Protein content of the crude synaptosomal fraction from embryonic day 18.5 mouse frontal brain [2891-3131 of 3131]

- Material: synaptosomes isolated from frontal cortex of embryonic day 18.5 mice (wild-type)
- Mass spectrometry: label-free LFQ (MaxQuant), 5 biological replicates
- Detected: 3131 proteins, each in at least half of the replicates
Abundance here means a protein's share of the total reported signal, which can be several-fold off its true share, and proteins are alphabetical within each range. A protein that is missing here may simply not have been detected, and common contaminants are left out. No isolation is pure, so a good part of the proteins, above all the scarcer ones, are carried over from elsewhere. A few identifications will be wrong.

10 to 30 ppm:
Broad substrate specificity ATP-binding cassette transporter ABCG2 (Abcg2): known location: cell membrane and apical cell membrane; Palmitoyl-protein thioesterase ABHD10, mitochondrial (Abhd10): known location: mitochondrion; Acyl-CoA-binding domain-containing protein 5 (Acbd5): known location: peroxisome; Apoptotic chromatin condensation inducer in the nucleus (Acin1): known location: nucleus and nucleoplasm; Long-chain-fatty-acid--CoA ligase ACSBG1 (Acsbg1): known location: cytoplasm and cytoplasmic vesicle; Activin receptor type-1 (Acvr1): known location: membrane; ArfGAP with dual PH domains 1 (Adap1); Glycogen debranching enzyme (Agl); Adenylate kinase isoenzyme 5 (Ak5): known location: cytoplasm; Proline-rich AKT1 substrate 1 (Akt1s1): known location: cytoplasm and cytosol; AMP deaminase 2 (Ampd2).
Anaphase-promoting complex subunit 1 (Anapc1); Annexin A11 (Anxa11): known location: cytoplasm and melanosome; Annexin A3 (Anxa3); Apoptotic protease-activating factor 1 (Apaf1): known location: cytoplasm; Amyloid beta precursor like protein 2 (Aplp2): known location: cell membrane and nucleus; Rho guanine nucleotide exchange factor 11 (Arhgef11); Atlastin-3 (Atl3): known location: endoplasmic reticulum; BAR/IMD domain-containing adapter protein 2 (Baiap2): known location: cytoplasm and membrane; BCAS3 microtubule associated cell migration factor (Bcas3): known location: nucleus and cytoplasm; B-cell CLL/lymphoma 7 protein family member A (Bcl7a); B-cell CLL/lymphoma 9 protein (Bcl9): known location: nucleus.
BolA-like protein 1 (Bola1): known location: mitochondrion; Lys-63-specific deubiquitinase BRCC36 (Brcc3): known location: nucleus and cytoplasm; BMP/retinoic acid-inducible neural-specific protein 1 (Brinp1): known location: cytoplasm; BMP/retinoic acid-inducible neural-specific protein 2 (Brinp2): known location: secreted; BTB/POZ domain-containing protein 8 (Btbd8): known location: cell projection and axon; Phospholipid transfer protein C2CD2L (C2cd2l): known location: endoplasmic reticulum and cell membrane; Voltage-dependent calcium channel gamma-8 subunit (Cacng8): known location: cell membrane and postsynaptic density membrane; Calcium/calmodulin-dependent protein kinase type 1D (Camk1d): known location: cytoplasm and nucleus; Cullin-associated NEDD8-dissociated protein 2 (Cand2): known location: nucleus; Coiled-coil and C2 domain-containing protein 1A (Cc2d1a): known location: cytoplasm and nucleus; Mitochondrial potassium channel (Ccdc51): known location: mitochondrion.
Cyclin-dependent kinase 2 (Cdk2/Cdk3): known location: cytoplasm and cytoskeleton; Centrin-2 (Cetn2): known location: cytoplasm and cytoskeleton; Lipid scramblase CLPTM1L (Clptm1l): known location: endoplasmic reticulum; Clusterin (Clu): known location: secreted and nucleus; Connector enhancer of kinase suppressor of ras 2 (Cnksr2): known location: cytoplasm and membrane; Protein canopy homolog 4 (Cnpy4): known location: secreted; 2-methoxy-6-polyprenyl-1,4-benzoquinol methylase, mitochondrial (Coq5): known location: mitochondrion; Cytochrome c oxidase subunit 7A2, mitochondrial (Cox7a2): known location: mitochondrion; Casein kinase I isoform gamma-1 (Csnk1g1): known location: cytoplasm; Aspartate--tRNA ligase, mitochondrial (Dars2): known location: mitochondrion; Serine/threonine-protein kinase DCLK1 (Dclk1).
ATP-dependent RNA helicase DDX18 (Ddx18): known location: nucleus and nucleolus; Probable ATP-dependent RNA helicase DDX23 (Ddx23); Endoribonuclease Dicer (Dicer1): known location: cytoplasm; Dimethyladenosine transferase (Dimt1): known location: nucleus and nucleoplasm; GTP-binding protein Di-Ras2 (Diras2): known location: cell membrane; Dystrophin (Dmd): known location: cell membrane and sarcolemma; Dystrophia myotonica WD repeat-containing protein (Dmwd): known location: cytoplasm and nucleus; A-type potassium channel modulatory protein DPP6 (Dpp6): known location: cell membrane; Dipeptidyl peptidase 2 (Dpp7): known location: lysosome and cytoplasmic vesicle; Dual specificity protein phosphatase 3 (Dusp3): known location: nucleus and cytoplasm; Endonuclease domain-containing 1 protein (Endod1): known location: secreted.
Ectonucleoside triphosphate diphosphohydrolase 2 (Entpd2): known location: cell membrane; Coagulation factor XIII A chain (F13a1): known location: cytoplasm and secreted; Fanconi anemia core complex-associated protein 100 (Faap100): known location: nucleus; Family with sequence similarity 124, member A (Fam124a); Protein FAM136A (Fam136a); Protein FAM193A (Fam193a); F-box/LRR-repeat protein 16 (Fbxl16); F-box/LRR-repeat protein 17 (Fbxl17): known location: cytoplasm and nucleus; DOMON domain-containing protein FRRS1L (Frrs1l): known location: cell membrane and synapse; Frizzled-3 (Fzd3): known location: membrane and cell membrane; GRB2-associated-binding protein 1 (Gab1).
Gamma-aminobutyric acid type B receptor subunit 2 (Gabbr2): known location: cell membrane and postsynaptic cell membrane; Non-lysosomal glucosylceramidase (Gba2): known location: endoplasmic reticulum and Golgi; Gap junction alpha-1 protein (Gja1): known location: cell membrane and cell junction; Glycerol kinase (Gk): known location: mitochondrion and nucleus; Glutaredoxin-1 (Glrx): known location: cytoplasm; Mannose-1-phosphate guanylyltransferase catalytic subunit beta (Gmppb): known location: cytoplasm; Growth factor receptor-bound protein 10 (Grb10): known location: cytoplasm; Intracellular hyaluronan-binding protein 4 (Habp4): known location: nucleus and cytoplasm; Hexokinase-2 (Hk2): known location: mitochondrion and cytoplasm; IQ motif and SEC7 domain-containing protein 1 (Iqsec1): known location: cytoplasm and nucleus; Kalirin (Kalrn): known location: cytoplasm and cytoskeleton.
Kelch repeat and BTB domain-containing protein 11 (Kbtbd11); Voltage-gated potassium channel subunit beta-2 (Kcnab2): known location: cytoplasm and membrane; Uncharacterized protein KIAA0513 (Kiaa0513); Kelch domain-containing protein 4 (Klhdc4); Kelch-like protein 9 (Klhl9/Klhl13); DNA ligase 1 (Lig1): known location: nucleus; DISP complex protein LRCH3 (Lrch3): known location: cytoplasm; Leucine-rich repeat and fibronectin type-III domain-containing protein 5 (Lrfn5): known location: membrane; Mitogen-activated protein kinase 10 (Mapk10): known location: cytoplasm and membrane; Methyl-CpG-binding protein 2 (Mecp2): known location: nucleus; Mitochondrial intermediate peptidase (Mipep): known location: mitochondrion.
Large ribosomal subunit protein uL18m (Mrpl18): known location: mitochondrion; Large ribosomal subunit protein uL30m (Mrpl30): known location: mitochondrion; DNA mismatch repair protein Msh2 (Msh2): known location: nucleus and chromosome; Metastasis-associated protein MTA2 (Mta2): known location: nucleus; NADH-ubiquinone oxidoreductase chain 1 (Mtnd1): known location: mitochondrion; NEDD4-binding protein 2-like 2 (N4bp2); Nuclear receptor coactivator 5 (Ncoa5): known location: nucleus; Nuclear distribution protein nudE-like 1 (Ndel1): known location: cytoplasm and cytoskeleton; Complex I intermediate-associated protein 30, mitochondrial (Ndufaf1): known location: mitochondrion; Serine/threonine-protein kinase Nek9 (Nek9): known location: cytoplasm and nucleus; Neuronal pentraxin receptor (Nptxr): known location: membrane.
Neuritin (Nrn1): known location: cell membrane and synapse; ADP-sugar pyrophosphatase (Nudt5): known location: nucleus; Nuclear pore complex protein Nup214 (Nup214): known location: nucleus and nuclear pore complex; Nuclear RNA export factor 1 (Nxf1): known location: nucleus and nucleoplasm; Protein kinase C and casein kinase substrate in neurons protein 1 (Pacsin1): known location: cytoplasm and cell projection; p21-activated protein kinase-interacting protein 1 (Pak1ip1): known location: nucleus and nucleolus; Partitioning defective 3 homolog (Pard3): known location: cytoplasm and endomembrane system; Dual specificity calcium/calmodulin-dependent 3',5'-cyclic nucleotide phosphodiesterase 1B (Pde1b): known location: cytoplasm and cytosol; [Pyruvate dehydrogenase [acetyl-transferring]]-phosphatase 2, mitochondrial (Pdp2): known location: mitochondrion; PHD finger protein 6 (Phf6): known location: nucleus and nucleolus; Phosphatidylinositol 4-kinase alpha (Pi4ka): known location: cytoplasm and cell membrane.
Phosphoinositide 3-kinase regulatory subunit 4 (Pik3r4): known location: late endosome and cytoplasmic vesicle; Membrane-associated phosphatidylinositol transfer protein 2 (Pitpnm2): known location: endomembrane system and cytoplasm; Plectin (Plec): known location: cytoplasm and cytoskeleton; Myelin proteolipid protein (Plp1): known location: cell membrane and myelin membrane; GDP-fucose protein O-fucosyltransferase 2 (Pofut2): known location: endoplasmic reticulum and Golgi; DNA polymerase delta catalytic subunit (Pold1): known location: nucleus; Protein phosphatase 1F (Ppm1f); Protein phosphatase 1H (Ppm1h): known location: nucleus and cytoplasm; Apoptosis-stimulating of p53 protein 1 (Ppp1r13b): known location: cytoplasm and nucleus; Serine/threonine-protein phosphatase 2A 56 kDa regulatory subunit gamma isoform (Ppp2r5c): known location: nucleus and chromosome; Serine/threonine-protein phosphatase 6 regulatory subunit 2 (Ppp6r2): known location: cytoplasm.
Prominin-1 (Prom1): known location: apical cell membrane and cell projection; Protein tyrosine phosphatase type IVA 1 (Ptp4a1): known location: cell membrane and early endosome; Receptor-type tyrosine-protein phosphatase eta (Ptprj): known location: cell membrane and cell projection; Pregnancy zone protein (Pzp): known location: secreted; Glutamyl-tRNA(Gln) amidotransferase subunit A, mitochondrial (Qrsl1): known location: mitochondrion; Rab3 GTPase-activating protein catalytic subunit (Rab3gap1): known location: cytoplasm and endoplasmic reticulum; Rab-like protein 2A (Rabl2); E3 SUMO-protein ligase RanBP2 (Ranbp2): known location: nucleus and nuclear pore complex; Rap1 GTPase-activating protein 2 (Rap1gap2): known location: cytoplasm; Rap guanine nucleotide exchange factor 4 (Rapgef4): known location: cytoplasm and membrane; RNA binding motif protein 6 (Rbm6).
RCC1 and BTB domain-containing protein 1 (Rcbtb1): known location: nucleus; RELT-like protein 2 (Rell2): known location: cell membrane; Raftlin-2 (Rftn2): known location: cell membrane; Regulator of G-protein signaling 17 (Rgs17): known location: membrane and synapse; Regulator of G-protein signaling 7 (Rgs7): known location: cytoplasm and cytosol; Ribonuclease P protein subunit p30 (Rpp30): known location: nucleus and nucleolus; Ribonucleoside-diphosphate reductase subunit M2 (Rrm2): known location: cytoplasm and nucleus; RWD domain-containing protein 4 (Rwdd4); Scaffold attachment factor B1 (Safb/Safb2): known location: nucleus; Protein Smaug homolog 2 (Samd4b): known location: cytoplasm and nucleus; Protein SCO1 homolog, mitochondrial (Sco1): known location: mitochondrion.
Protein sidekick-2 (Sdk2): known location: cell membrane and synapse; Epimerase family protein SDR39U1 (Sdr39u1); Selenoprotein N (Selenon): known location: endoplasmic reticulum; Protein adenylyltransferase SelO, mitochondrial (Selenoo): known location: mitochondrion; SH3 domain-binding glutamic acid-rich-like protein 2 (Sh3bgrl2): known location: nucleus; Sodium-coupled neutral amino acid transporter 3 (Slc38a3): known location: cell membrane and basolateral cell membrane; Large neutral amino acids transporter small subunit 2 (Slc7a8): known location: cell membrane and basolateral cell membrane; Alpha-1-syntrophin (Snta1): known location: cell membrane and sarcolemma; VPS10 domain-containing receptor SorCS2 (Sorcs2): known location: cell membrane and cell projection; Signal recognition particle receptor subunit alpha (Srpra): known location: endoplasmic reticulum; Serine racemase (Srr).
Synaptotagmin-3 (Syt3): known location: cell membrane and cytoplasmic vesicle; TBC1 domain family member 9B (Tbc1d9b): known location: membrane; Tubulin-specific chaperone E (Tbce): known location: cytoplasm and cytoskeleton; Tectonin beta-propeller repeat-containing protein 1 (Tecpr1): known location: cytoplasmic vesicle and autophagosome membrane; Tight junction protein 2 (Tjp2): known location: cell junction and adherens junction; Serine/threonine-protein kinase tousled-like 2 (Tlk2): known location: nucleus and nucleoplasm; Trophoblast glycoprotein (Tpbg): known location: cell membrane; Trafficking protein particle complex subunit 10 (Trappc10): known location: Golgi; Trafficking protein particle complex subunit 9 (Trappc9): known location: Golgi and endoplasmic reticulum; TRIO and F-actin-binding protein (Triobp): known location: nucleus and cytoplasm; Transformation/transcription domain-associated protein (Trrap): known location: nucleus.
Gamma-tubulin complex component 6 (Tubgcp6): known location: cytoplasm and cytoskeleton; U2 snRNP-associated SURP motif-containing protein (U2surp): known location: nucleus; Ubiquitin-conjugating enzyme E2 Q1 (Ube2q1): known location: nucleus and cell projection; Ubiquitin-conjugating enzyme E2 Z (Ube2z): known location: cytoplasm and nucleus; E3 UFM1-protein ligase 1 (Ufl1): known location: endoplasmic reticulum and cytoplasm; Protein unc-13 homolog A (Unc13a): known location: cytoplasm and cell membrane; Regulator of nonsense transcripts 2 (Upf2): known location: cytoplasm and perinuclear region; Ubiquitin carboxyl-terminal hydrolase 15 (Usp15): known location: cytoplasm and nucleus; Ubiquitin carboxyl-terminal hydrolase 19 (Usp19): known location: endoplasmic reticulum; WAS/WASL-interacting protein family member 3 (Wipf3): known location: cytoplasm; Palmitoyltransferase ZDHHC5 (Zdhhc5): known location: cell membrane.
Protrudin (Zfyve27): known location: recycling endosome membrane and endoplasmic reticulum; Outer kinetochore KNL1 complex subunit ZWINT (Zwint): known location: nucleus and chromosome; Protein zyg-11 homolog B (Zyg11b).

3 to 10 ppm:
Disintegrin and metalloproteinase domain-containing protein 22 (Adam22): known location: cell membrane and cell projection; Adenylate cyclase type 9 (Adcy9): known location: cell membrane; Alkaline phosphatase, tissue-nonspecific isozyme (Alpl): known location: cell membrane and extracellular vesicle membrane; Ankyrin repeat and KH domain containing 1 (Ankhd1); Apolipoprotein B-100 (Apob): known location: cytoplasm and secreted; Brefeldin A-inhibited guanine nucleotide-exchange protein 1 (Arfgef1): known location: cytoplasm and perinuclear region; Arf-GAP with SH3 domain, ANK repeat and PH domain-containing protein 1 (Asap1): known location: cytoplasm and membrane; Brevican core protein (Bcan): known location: secreted and extracellular space; Voltage-dependent N-type calcium channel subunit alpha-1B (Cacna1b): known location: membrane; Serine-rich coiled-coil domain-containing protein 1 (Ccser1); Cyclin-dependent kinase 5 activator 2 (Cdk5r2): known location: cell membrane; Cyclin-dependent kinase-like 5 (Cdkl5): known location: nucleus and cytoplasm; 2',3'-cyclic-nucleotide 3'-phosphodiesterase (Cnp): known location: membrane and melanosome; Palmitoyl thioesterase CPT1C (Cpt1c): known location: synapse and cell projection; Cholesterol 24-hydroxylase (Cyp46a1): known location: endoplasmic reticulum and microsome membrane; Discs large MAGUK scaffold protein 2 (Dlg2); Extended synaptotagmin-1 (Esyt1): known location: endoplasmic reticulum and cell membrane; Frizzled-2 (Fzd2): known location: membrane and cell membrane; Guanine deaminase (Gda); Glomulin (Glmn); Golgin subfamily A member 4 (Golga4): known location: cytoplasm and Golgi; Glutamate receptor ionotropic, NMDA 1 (Grin1): known location: cell membrane and postsynaptic cell membrane; Glutathione S-transferase A4 (Gsta4): known location: cytoplasm; Guanylate cyclase soluble subunit alpha-2 (Gucy1a2); Hemoglobin subunit beta-H1 (Hbb-bh1); Huntingtin (Htt): known location: cytoplasm and nucleus; Protein Red (Ik): known location: nucleus and nucleoplasm; Integrator complex subunit 3 (Ints3): known location: nucleus and cytoplasm; IQ motif and SEC7 domain-containing protein 2 (Iqsec2): known location: cytoplasm; Lysine-specific demethylase 3B (Kdm3b): known location: nucleus.
Leucine-rich glioma-inactivated protein 1 (Lgi1): known location: secreted and synapse; Leucine-rich repeat-containing protein 7 (Lrrc7): known location: cytoplasm and postsynaptic density; Midkine (Mdk): known location: secreted; NADP-dependent malic enzyme, mitochondrial (Me3): known location: mitochondrion; Protein NEDD1 (Nedd1): known location: cytoplasm and cytoskeleton; Oxidation resistance protein 1 (Oxr1): known location: mitochondrion and nucleus; Plastin-3 (Pls3): known location: cytoplasm; Serine/threonine-protein phosphatase 4 regulatory subunit 3B (Ppp4r3b): known location: cytoplasm and cytoskeleton; Protein kinase C gamma type (Prkcg): known location: cytoplasm and perinuclear region; Proline-rich protein 7 (Prr7): known location: cell membrane and postsynaptic cell membrane; RAS guanyl-releasing protein 2 (Rasgrp2): known location: cytoplasm and cytosol; Regulator of G-protein signaling 7-binding protein (Rgs7bp): known location: nucleus and cytoplasm; Sodium channel protein type 1 subunit alpha (Scn1a): known location: cell membrane; Protein shisa-6 (Shisa6): known location: postsynaptic density membrane; Signal-induced proliferation-associated 1-like protein 1 (Sipa1l1): known location: cytoplasm and cytoskeleton; Monocarboxylate transporter 4 (Slc16a3): known location: cell membrane and basolateral cell membrane; Vesicular glutamate transporter 1 (Slc17a7): known location: cytoplasmic vesicle and secretory vesicle; Electroneutral sodium bicarbonate exchanger 1 (Slc4a8): known location: cell membrane and apical cell membrane; Sodium-dependent neutral amino acid transporter SLC6A17 (Slc6a17): known location: cytoplasmic vesicle and secretory vesicle; TBC1 domain family member 15 (Tbc1d15): known location: cytoplasm; Transmembrane emp24 domain-containing protein 1 (Tmed1): known location: cell membrane and endoplasmic reticulum; Thiopurine S-methyltransferase (Tpmt): known location: cytoplasm; Protein tweety homolog 1 (Ttyh1): known location: cell membrane; Gamma-tubulin complex component 5 (Tubgcp5): known location: cytoplasm and cytoskeleton; Actin-binding protein WASF3 (Wasf3): known location: cytoplasm and cytoskeleton; Y-box-binding protein 2 (Ybx2): known location: cytoplasm and nucleus; Zinc finger CCHC domain-containing protein 3 (Zcchc3): known location: cytoplasm.

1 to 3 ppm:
Metabotropic glycine receptor (Gpr158): known location: cell membrane and postsynaptic cell membrane; Multiple epidermal growth factor-like domains protein 9 (Megf9): known location: membrane; ATP-dependent 6-phosphofructokinase, platelet type (Pfkp): known location: cytoplasm; Spectrin beta chain, erythrocytic (Sptb): known location: cytoplasm and cytoskeleton; Syntaxin-binding protein 5-like (Stxbp5l): known location: cytoplasm and cell membrane.